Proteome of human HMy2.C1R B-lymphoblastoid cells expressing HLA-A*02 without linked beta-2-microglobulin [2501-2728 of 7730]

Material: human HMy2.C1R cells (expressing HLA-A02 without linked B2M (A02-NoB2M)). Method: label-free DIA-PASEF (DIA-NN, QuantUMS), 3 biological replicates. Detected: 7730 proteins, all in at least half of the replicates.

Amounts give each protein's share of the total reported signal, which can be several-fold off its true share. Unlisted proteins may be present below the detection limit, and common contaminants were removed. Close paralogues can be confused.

Lipid scramblase CLPTM1L (CLPTM1L) [Q96KA5]: 72 ppm; Small ribosomal subunit protein uS15m (MRPS15) [P82914]: 72 ppm; Probable ATP-dependent RNA helicase DDX10 (DDX10) [Q13206]: 72 ppm; Elongation factor-like GTPase 1 (EFL1) [Q7Z2Z2]: 72 ppm; Nuclear pore complex protein Nup214 (NUP214) [P35658]: 72 ppm; Protein CREG1 (CREG1) [O75629]: 72 ppm; Nuclear pore complex protein Nup133 (NUP133) [Q8WUM0]: 72 ppm; Phosphoglucomutase-1 (PGM1) [P36871]: 72 ppm; Zinc finger CCCH domain-containing protein 4 (ZC3H4) [Q9UPT8]: 72 ppm; V-type proton ATPase 116 kDa subunit a 1 (ATP6V0A1) [Q93050]: 72 ppm; Exportin-7 (XPO7) [Q9UIA9]: 72 ppm; DNA polymerase epsilon catalytic subunit A (POLE) [Q07864]: 72 ppm; Serine/threonine-protein phosphatase 4 regulatory subunit 1 (PPP4R1) [Q8TF05]: 72 ppm; Transmembrane emp24 domain-containing protein 5 (TMED5) [Q9Y3A6]: 72 ppm; CAP-Gly domain-containing linker protein 2 (CLIP2) [Q9UDT6]: 72 ppm; Ubiquitin carboxyl-terminal hydrolase 9X (USP9X) [Q93008]: 72 ppm; ER membrane protein complex subunit 5 (MMGT1) [Q8N4V1]: 72 ppm; Glutamate--cysteine ligase catalytic subunit (GCLC) [P48506]: 72 ppm; PIH1 domain-containing protein 1 (PIH1D1) [Q9NWS0]: 71 ppm; GTP:AMP phosphotransferase AK3, mitochondrial (AK3) [Q9UIJ7]: 71 ppm; Deoxyhypusine hydroxylase (DOHH) [Q9BU89]: 71 ppm; Partner of Y14 and mago (PYM1) [Q9BRP8]: 71 ppm; DnaJ homolog subfamily C member 5 (DNAJC5) [Q9H3Z4]: 71 ppm; Cleavage stimulation factor subunit 3 (CSTF3) [Q12996]: 71 ppm.
RNA-binding protein 26 (RBM26) [Q5T8P6]: 71 ppm; Probable cytosolic iron-sulfur protein assembly protein CIAO1 (CIAO1) [O76071]: 71 ppm; AT-rich interactive domain-containing protein 1A (ARID1A) [O14497]: 71 ppm; Small EDRK-rich factor 2 (SERF2) [P84101]: 71 ppm; Protein archease (ZBTB8OS) [Q8IWT0]: 71 ppm; Large ribosomal subunit protein mL44 (MRPL44) [Q9H9J2]: 71 ppm; Pyridoxine-5'-phosphate oxidase (PNPO) [Q9NVS9]: 71 ppm; RNA 3'-terminal phosphate cyclase-like protein (RCL1) [Q9Y2P8]: 71 ppm; Origin recognition complex subunit 3 (ORC3) [Q9UBD5]: 71 ppm; Uridine-cytidine kinase 2 (UCK2) [Q9BZX2]: 71 ppm; Epoxide hydrolase 1 (EPHX1) [P07099]: 71 ppm; Protein NDRG3 (NDRG3) [Q9UGV2]: 71 ppm; Centromere/kinetochore protein zw10 homolog (ZW10) [O43264]: 71 ppm; Armadillo repeat-containing protein 6 (ARMC6) [Q6NXE6]: 71 ppm; N-acetyllactosaminide beta-1,3-N-acetylglucosaminyltransferase 2 (B3GNT2) [Q9NY97]: 71 ppm; DNA repair protein XRCC4 (XRCC4) [Q13426]: 71 ppm; Protein LLP homolog (LLPH) [Q9BRT6]: 71 ppm; NADH dehydrogenase [ubiquinone] 1 alpha subcomplex assembly factor 2 (NDUFAF2) [Q8N183]: 71 ppm; Multiple inositol polyphosphate phosphatase 1 (MINPP1) [Q9UNW1]: 70 ppm; Exosome complex component RRP45 (EXOSC9) [Q06265]: 70 ppm; Pyruvate dehydrogenase phosphatase regulatory subunit, mitochondrial (PDPR) [Q8NCN5]: 70 ppm; Transcription elongation factor SPT6 (SUPT6H) [Q7KZ85]: 70 ppm; Muscleblind-like protein 1 (MBNL1) [Q9NR56]: 70 ppm; Dehydrogenase/reductase SDR family member 6 (BDH2) [Q9BUT1]: 70 ppm.
Spartin (SPART) [Q8N0X7]: 70 ppm; Coiled-coil domain-containing protein 137 (CCDC137) [Q6PK04]: 70 ppm; Sulfide:quinone oxidoreductase, mitochondrial (SQOR) [Q9Y6N5]: 70 ppm; Sterile alpha motif domain-containing protein 9 (SAMD9) [Q5K651]: 70 ppm; CCR4-NOT transcription complex subunit 3 (CNOT3) [O75175]: 70 ppm; Replication factor C subunit 1 (RFC1) [P35251]: 70 ppm; 1-phosphatidylinositol 4,5-bisphosphate phosphodiesterase gamma-1 (PLCG1) [P19174]: 70 ppm; F-box/LRR-repeat protein 12 (FBXL12) [Q9NXK8]: 70 ppm; Kanadaptin (SLC4A1AP) [Q9BWU0]: 70 ppm; TRAF3-interacting JNK-activating modulator (TRAF3IP3) [Q9Y228]: 70 ppm; Proliferation marker protein Ki-67 (MKI67) [P46013]: 69 ppm; CD70 antigen (CD70) [P32970]: 69 ppm; Mannose-P-dolichol utilization defect 1 protein (MPDU1) [O75352]: 69 ppm; Vacuolar protein sorting-associated protein 16 homolog (VPS16) [Q9H269]: 69 ppm; ADP-ribosylation factor-like protein 2 (ARL2) [P36404]: 69 ppm; Cell division cycle protein 16 homolog (CDC16) [Q13042]: 69 ppm; Solute carrier family 35 member F2 (SLC35F2) [Q8IXU6]: 69 ppm; Tudor domain-containing protein 7 (TDRD7) [Q8NHU6]: 69 ppm; Nucleoporin Nup37 (NUP37) [Q8NFH4]: 69 ppm; Cullin-5 (CUL5) [Q93034]: 69 ppm; DNA replication complex GINS protein PSF3 (GINS3) [Q9BRX5]: 69 ppm; Golgin subfamily B member 1 (GOLGB1) [Q14789]: 69 ppm; COMM domain-containing protein 7 (COMMD7) [Q86VX2]: 69 ppm; Tyrosine-protein phosphatase non-receptor type 2 (PTPN2) [P17706]: 69 ppm.
Rhomboid domain-containing protein 2 (RHBDD2) [Q6NTF9]: 69 ppm; Telomeric repeat-binding factor 2-interacting protein 1 (TERF2IP) [Q9NYB0]: 69 ppm; ATP synthase subunit epsilon-like protein, mitochondrial (ATP5F1EP2/ATP5F1E) [Q5VTU8]: 69 ppm; AP-1 complex subunit sigma-1A (AP1S1) [P61966]: 69 ppm; 7SK snRNA methylphosphate capping enzyme (MEPCE) [Q7L2J0]: 69 ppm; DnaJ homolog subfamily C member 9 (DNAJC9) [Q8WXX5]: 69 ppm; Serine/threonine-protein kinase D2 (PRKD2) [Q9BZL6]: 69 ppm; Probable ATP-dependent RNA helicase DHX37 (DHX37) [Q8IY37]: 69 ppm; Negative elongation factor A (NELFA) [Q9H3P2]: 69 ppm; 5'-deoxynucleotidase HDDC2 (HDDC2) [Q7Z4H3]: 69 ppm; 5'-AMP-activated protein kinase subunit beta-1 (PRKAB1) [Q9Y478]: 69 ppm; Sphingomyelin phosphodiesterase 4 (SMPD4) [Q9NXE4]: 69 ppm; Gelsolin (GSN) [P06396]: 69 ppm; Spliceosome-associated protein CWC15 homolog (CWC15) [Q9P013]: 68 ppm; Terminal nucleotidyltransferase 4B (TENT4B) [Q8NDF8]: 68 ppm; SWI/SNF-related matrix-associated actin-dependent regulator of chromatin subfamily B member 1 (SMARCB1) [Q12824]: 68 ppm; Retinol dehydrogenase 11 (RDH11) [Q8TC12]: 68 ppm; Huntingtin (HTT) [P42858]: 68 ppm; WD repeat-containing protein 11 (WDR11) [Q9BZH6]: 68 ppm; Pogo transposable element with ZNF domain (POGZ) [Q7Z3K3]: 68 ppm; RNA-binding protein 42 (RBM42) [Q9BTD8]: 68 ppm; UPF0538 protein C2orf76 (C2orf76) [Q3KRA6]: 68 ppm; Peroxisomal membrane protein PEX16 (PEX16) [Q9Y5Y5]: 68 ppm; CCR4-NOT transcription complex subunit 9 (CNOT9) [Q92600]: 68 ppm.
Mitochondrial fission 1 protein (FIS1) [Q9Y3D6]: 68 ppm; NADH dehydrogenase [ubiquinone] iron-sulfur protein 6, mitochondrial (NDUFS6) [O75380]: 68 ppm; Threonylcarbamoyl-AMP synthase (YRDC) [Q86U90]: 68 ppm; THO complex subunit 5 (THOC5) [Q13769]: 68 ppm; Disintegrin and metalloproteinase domain-containing protein 10 (ADAM10) [O14672]: 68 ppm; Adaptin ear-binding coat-associated protein 2 (NECAP2) [Q9NVZ3]: 68 ppm; Large ribosomal subunit protein uL14m (MRPL14) [Q6P1L8]: 68 ppm; ADP-ribosylhydrolase ARH3 (ADPRS) [Q9NX46]: 68 ppm; E3 ubiquitin-protein ligase UHRF1 (UHRF1) [Q96T88]: 68 ppm; Ras-related protein Rab-5A (RAB5A) [P20339]: 68 ppm; Interferon-induced protein with tetratricopeptide repeats 3 (IFIT3) [O14879]: 68 ppm; Tyrosine-protein kinase JAK3 (JAK3) [P52333]: 68 ppm; Glutamate-rich WD repeat-containing protein 1 (GRWD1) [Q9BQ67]: 68 ppm; Actin-histidine N-methyltransferase (SETD3) [Q86TU7]: 68 ppm; Palmitoyl-protein thioesterase 1 (PPT1) [P50897]: 68 ppm; Amyloid beta A4 precursor protein-binding family B member 1-interacting protein (APBB1IP) [Q7Z5R6]: 68 ppm; Histone-lysine N-methyltransferase SMYD3 (SMYD3) [Q9H7B4]: 68 ppm; Transmembrane protein 214 (TMEM214) [Q6NUQ4]: 68 ppm; Extended synaptotagmin-2 (ESYT2) [A0FGR8]: 68 ppm; Probable U3 small nucleolar RNA-associated protein 11 (UTP11) [Q9Y3A2]: 68 ppm; Small ribosomal subunit protein bS21m (MRPS21) [P82921]: 67 ppm; Multiple myeloma tumor-associated protein 2 (MMTAG2) [Q9BU76]: 67 ppm; Transmembrane protein 192 (TMEM192) [Q8IY95]: 67 ppm; Ribosome biogenesis regulatory protein homolog (RRS1) [Q15050]: 67 ppm.
C2 domain-containing protein 5 (C2CD5) [Q86YS7]: 67 ppm; Xaa-Arg dipeptidase (PM20D2) [Q8IYS1]: 67 ppm; ERO1-like protein beta (ERO1B) [Q86YB8]: 67 ppm; Syntenin-1 (SDCBP) [O00560]: 67 ppm; SR-related and CTD-associated factor 4 (SCAF4) [O95104]: 67 ppm; ADP-ribose glycohydrolase MACROD1 (MACROD1) [Q9BQ69]: 67 ppm; Glycerol-3-phosphate phosphatase (PGP) [A6NDG6]: 67 ppm; Septin-8 (SEPTIN8) [Q92599]: 67 ppm; Paired amphipathic helix protein Sin3a (SIN3A) [Q96ST3]: 67 ppm; Myosin-10 (MYH10) [P35580]: 67 ppm; Pre-mRNA-splicing factor ATP-dependent RNA helicase PRP16 (DHX38) [Q92620]: 67 ppm; 60S ribosomal export protein NMD3 (NMD3) [Q96D46]: 67 ppm; Abl interactor 1 (ABI1) [Q8IZP0]: 67 ppm; LIM and cysteine-rich domains protein 1 (LMCD1) [Q9NZU5]: 67 ppm; Enoyl-CoA hydratase, mitochondrial (ECHS1) [P30084]: 67 ppm; RNA polymerase II-associated protein 3 (RPAP3) [Q9H6T3]: 67 ppm; DNA polymerase delta subunit 2 (POLD2) [P49005]: 67 ppm; Zinc finger CCCH domain-containing protein 14 (ZC3H14) [Q6PJT7]: 67 ppm; Transmembrane protein 70, mitochondrial (TMEM70) [Q9BUB7]: 67 ppm; Tudor-interacting repair regulator protein (NUDT16L1) [Q9BRJ7]: 67 ppm; Integrator complex subunit 3 (INTS3) [Q68E01]: 67 ppm; Overexpressed in colon carcinoma 1 protein (OCC1) [Q8TAD7]: 67 ppm; Peptidyl-prolyl cis-trans isomerase E (PPIE) [Q9UNP9]: 67 ppm; Mitochondrial import inner membrane translocase subunit TIM16 (PAM16) [Q9Y3D7]: 67 ppm.
NADH-ubiquinone oxidoreductase chain 4 (MT-ND4) [P03905]: 67 ppm; Calcineurin B homologous protein 3 (TESC) [Q96BS2]: 66 ppm; Atlastin-2 (ATL2) [Q8NHH9]: 66 ppm; Protein sel-1 homolog 1 (SEL1L) [Q9UBV2]: 66 ppm; CTP synthase 2 (CTPS2) [Q9NRF8]: 66 ppm; Protein NipSnap homolog 3A (NIPSNAP3A) [Q9UFN0]: 66 ppm; GPI-anchor transamidase component GPAA1 (GPAA1) [O43292]: 66 ppm; Helicase MOV-10 (MOV10) [Q9HCE1]: 66 ppm; Ceramide synthase 6 (CERS6) [Q6ZMG9]: 66 ppm; WD repeat-containing protein 46 (WDR46) [O15213]: 66 ppm; RNA polymerase II-associated protein 1 (RPAP1) [Q9BWH6]: 66 ppm; Protein phosphatase 1 regulatory subunit 14B (PPP1R14B) [Q96C90]: 66 ppm; Unconventional myosin-Va (MYO5A) [Q9Y4I1]: 66 ppm; HIRA-interacting protein 3 (HIRIP3) [Q9BW71]: 66 ppm; Acetyl-CoA carboxylase 1 (ACACA) [Q13085]: 66 ppm; Cytokine-like nuclear factor N-PAC (GLYR1) [Q49A26]: 66 ppm; Large ribosomal subunit protein bL21m (MRPL21) [Q7Z2W9]: 66 ppm; Renin receptor (ATP6AP2) [O75787]: 66 ppm; Clustered mitochondria protein homolog (CLUH) [O75153]: 66 ppm; Membrane-bound acylglycerophosphatidylinositol O-acyltransferase MBOAT7 (MBOAT7) [Q96N66]: 66 ppm; Tetratricopeptide repeat protein 39C (TTC39C) [Q8N584]: 66 ppm; F-box only protein 7 (FBXO7) [Q9Y3I1]: 66 ppm; Tripeptidyl-peptidase 1 (TPP1) [O14773]: 66 ppm; DnaJ homolog subfamily B member 2 (DNAJB2) [P25686]: 66 ppm.
Phosphatidylinositol 3-kinase regulatory subunit alpha (PIK3R1) [P27986]: 66 ppm; U3 small nucleolar ribonucleoprotein protein IMP4 (IMP4) [Q96G21]: 66 ppm; Probable tRNA(His) guanylyltransferase (THG1L) [Q9NWX6]: 66 ppm; Kinesin light chain 4 (KLC4) [Q9NSK0]: 66 ppm; Methylthioribulose-1-phosphate dehydratase (APIP) [Q96GX9]: 66 ppm; Zinc transporter 7 (SLC30A7) [Q8NEW0]: 66 ppm; ARF GTPase-activating protein GIT1 (GIT1) [Q9Y2X7]: 66 ppm; Adipose-secreted signaling protein (ADISSP) [Q9GZN8]: 65 ppm; DNA excision repair protein ERCC-6-like (ERCC6L) [Q2NKX8]: 65 ppm; 18S rRNA (guanine-N(7))-methyltransferase (BUD23) [O43709]: 65 ppm; Vesicle-associated membrane protein 7 (VAMP7) [P51809]: 65 ppm; Guided entry of tail-anchored proteins factor CAMLG (CAMLG) [P49069]: 65 ppm; Diphthine methyl ester synthase (DPH5) [Q9H2P9]: 65 ppm; General transcription factor IIE subunit 1 (GTF2E1) [P29083]: 65 ppm; tRNA (guanine(27)-N(2))-dimethyltransferase (TRMT1L) [Q7Z2T5]: 65 ppm; Bifunctional UDP-N-acetylglucosamine 2-epimerase/N-acetylmannosamine kinase (GNE) [Q9Y223]: 65 ppm; DnaJ homolog subfamily B member 6 (DNAJB6) [O75190]: 65 ppm; Small ribosomal subunit protein uS7m (MRPS7) [Q9Y2R9]: 65 ppm; Large ribosomal subunit protein mL45 (MRPL45) [Q9BRJ2]: 65 ppm; Glutaredoxin-related protein 5, mitochondrial (GLRX5) [Q86SX6]: 65 ppm; Synaptogyrin-2 (SYNGR2) [O43760]: 65 ppm; Scavenger receptor class B member 1 (SCARB1) [Q8WTV0]: 65 ppm; Rab3 GTPase-activating protein non-catalytic subunit (RAB3GAP2) [Q9H2M9]: 65 ppm; Stromal cell-derived factor 2 (SDF2) [Q99470]: 65 ppm.
Ubiquitin-protein ligase E3C (UBE3C) [Q15386]: 65 ppm; Signal transducer and activator of transcription 6 (STAT6) [P42226]: 65 ppm; RNA-binding protein NOB1 (NOB1) [Q9ULX3]: 65 ppm; Immunoglobulin superfamily member 8 (IGSF8) [Q969P0]: 65 ppm; Steroid receptor RNA activator 1 (SRA1) [Q9HD15]: 65 ppm; Ubiquitin thioesterase otulin (OTULIN) [Q96BN8]: 65 ppm; Rab3 GTPase-activating protein catalytic subunit (RAB3GAP1) [Q15042]: 65 ppm; GTPase NRas (NRAS) [P01111]: 65 ppm; Patatin-like phospholipase domain-containing protein 4 (PNPLA4) [P41247]: 65 ppm; Uncharacterized protein CXorf38 (CXorf38) [Q8TB03]: 65 ppm; Regulator of microtubule dynamics protein 3 (RMDN3) [Q96TC7]: 65 ppm; Ornithine aminotransferase, mitochondrial (OAT) [P04181]: 65 ppm; Actin-related protein 10 (ACTR10) [Q9NZ32]: 65 ppm; Parafibromin (CDC73) [Q6P1J9]: 65 ppm; Histone chaperone ASF1B (ASF1B) [Q9NVP2]: 64 ppm; HEAT repeat-containing protein 3 (HEATR3) [Q7Z4Q2]: 64 ppm; EARP and GARP complex-interacting protein 1 (EIPR1) [Q53HC9]: 64 ppm; FAS-associated factor 2 (FAF2) [Q96CS3]: 64 ppm; Arginine/serine-rich coiled-coil protein 2 (RSRC2) [Q7L4I2]: 64 ppm; Large ribosomal subunit protein uL2m (MRPL2) [Q5T653]: 64 ppm; Procollagen-lysine,2-oxoglutarate 5-dioxygenase 1 (PLOD1) [Q02809]: 64 ppm; Large ribosomal subunit protein bL28m (MRPL28) [Q13084]: 64 ppm; Oxysterol-binding protein-related protein 11 (OSBPL11) [Q9BXB4]: 64 ppm; Exocyst complex component 4 (EXOC4) [Q96A65]: 64 ppm.
Zinc phosphodiesterase ELAC protein 2 (ELAC2) [Q9BQ52]: 64 ppm; DNA-directed RNA polymerase I subunit RPA2 (POLR1B) [Q9H9Y6]: 64 ppm; Integrator complex subunit 11 (INTS11) [Q5TA45]: 64 ppm; Eukaryotic translation initiation factor 1b (EIF1B) [O60739]: 64 ppm; B-cell antigen receptor complex-associated protein beta chain (CD79B) [P40259]: 64 ppm; Protein Hikeshi (HIKESHI) [Q53FT3]: 64 ppm; Protein MIX23 (MIX23) [Q4VC31]: 64 ppm; Thyroid transcription factor 1-associated protein 26 (CCDC59) [Q9P031]: 64 ppm; Ragulator complex protein LAMTOR5 (LAMTOR5) [O43504]: 64 ppm; Guanine nucleotide-binding protein G(I)/G(S)/G(O) subunit gamma-7 (GNG7) [O60262]: 64 ppm; FH1/FH2 domain-containing protein 1 (FHOD1) [Q9Y613]: 64 ppm; Casein kinase I isoform epsilon (CSNK1E) [P49674]: 64 ppm.